Saccharomyces cerevisiae OXP1 – 5-oxoprolinase

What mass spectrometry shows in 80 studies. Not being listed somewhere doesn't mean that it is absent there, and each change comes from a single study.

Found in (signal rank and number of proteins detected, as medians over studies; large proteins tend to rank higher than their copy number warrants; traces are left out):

- cultured cells | no. 980 of 3300 (68 studies, middle half 740 to 1300)
- meiotic cells | no. 1200 of 2600 (1 study)
- colonies | no. 1500 of 2500 (1 study)

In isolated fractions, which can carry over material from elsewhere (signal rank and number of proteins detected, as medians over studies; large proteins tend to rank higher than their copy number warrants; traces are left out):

- cultured cells, cytosol | no. 630 of 2600 (1 study)
- cultured cells, ER membranes, Rtn1 immunoisolation | no. 600 of 2300 (1 study)
- cultured cells, soluble fraction | no. 620 of 2100 (1 study)
- cultured cells, carbonate-washed membranes | no. 780 of 2900 (1 study)
- cultured cells, chromatin | no. 990 of 4600 (1 study)

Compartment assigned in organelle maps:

- cytosol | yeast cells

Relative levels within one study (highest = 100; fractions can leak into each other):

- fractions of cultured cells: whole 100, carbonate-washed membranes 71, ER membranes, Rtn1 immunoisolation 60, crude membranes 46
- fractions of cultured cells: 100 kDa filter retentate 100, 50 kDa filter retentate 45
- fractions of cultured cells: cytosol 100, 3,000 g pellet 9, 12,000 g pellet 6, 1,000 g pellet 6, down to 78,000 g pellet 4

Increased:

- tunicamycin (4 h) vs untreated [wild-type Saccharomyces cerevisiae cells grown in SCD medium]: 1.8x (n=4)
- 46 °C for 30 min vs 25 °C [soluble fraction of Saccharomyces cerevisiae cultures]: 2.4x (n=3)
- heat stress 37 °C for 30 min vs 25 °C, both with bortezomib [Saccharomyces cerevisiae cells in culture, treated with bortezomib]: 1.5x (n=3)
- 37 °C for 60 min vs 25 °C, Hsf1-depleted Msn2/4-deleted cells [Saccharomyces cerevisiae cells]: 7x (n=3)
- Hsf1 depletion with Msn2/Msn4 deletion vs wild type, at 37 °C for 60 min [Saccharomyces cerevisiae cells]: 12x (n=3)
- 0.45 mM H2O2 (15 min) vs untreated, monosome fraction [sucrose gradient fractions of formaldehyde-crosslinked cytoplasmic extracts from Saccharomyces cerevisiae BY4741 cells]: 3.2x (n=4)
- 10 mM 3-AT (15 min) vs untreated, monosome fraction [sucrose gradient fractions of formaldehyde-crosslinked cytoplasmic extracts from Saccharomyces cerevisiae BY4741 cells]: 3.3x (n=4)
- 10 h vs 0 h in sporulation medium [diploid SK1 budding yeast cells]: 1.9x (n=3)
- ubc4 deletion vs wild type [exponentially growing Saccharomyces cerevisiae W303 cells in YEPD medium at 25 °C]: 1.3x (n=3)
- desiccated and rehydrated soluble fraction vs total lysate [clarified lysate of Saccharomyces cerevisiae BY4742 cells from log-phase culture]: 1.9x (n=3)
- ethanol vs glucose as carbon source, wild type [Saccharomyces cerevisiae cells]: 1.5x (n=4)
- 37 °C vs 23 °C in wild type [mitochondria isolated from Saccharomyces cerevisiae YPH499 cells]: 1.7x (n=4)

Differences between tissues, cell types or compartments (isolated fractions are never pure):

- Elo3-isolated ER membranes vs whole cell lysate [Saccharomyces cerevisiae cells expressing Elo3 bait grown in SCD complete medium]: 1.7x lower (n=3)
- Rtn1-isolated ER membranes vs whole cell lysate [Saccharomyces cerevisiae cells expressing Rtn1 bait grown in SCD complete medium]: 1.4x lower (n=3)

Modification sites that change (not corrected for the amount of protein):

- S1003 phosphorylation (P28273): starvation vs exponential growth [Saccharomyces cerevisiae BY4741 cells]: quantified only in Exponential (n=2)